Chlorocebus sabaeus RMND1, Required for meiotic nuclear division 1 homolog [A0A0D9RP46]

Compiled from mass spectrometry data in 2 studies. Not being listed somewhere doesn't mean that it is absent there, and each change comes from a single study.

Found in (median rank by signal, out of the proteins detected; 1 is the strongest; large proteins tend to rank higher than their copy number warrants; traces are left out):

Vero E6 cells (Chlorocebus sabaeus with Severe acute respiratory syndrome coronavirus 2)  #2900 of 6100 (1 study)
Vero E6 cells  #3300 of 6100 (1 study)
COS-7 cells  #4300 of 7900 (1 study)